ZNF428 – Zinc finger protein 428, Sus scrofa

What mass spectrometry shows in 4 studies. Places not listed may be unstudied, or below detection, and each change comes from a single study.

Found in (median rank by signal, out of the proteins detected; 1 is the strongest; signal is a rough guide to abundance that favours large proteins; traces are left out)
  cerebral cortex: #3100 of 4600 (1 study)
  lung: #3100 of 4600 (1 study)
  liver: #3400 of 5600 (1 study)
  pancreas: #3700 of 6000 (1 study)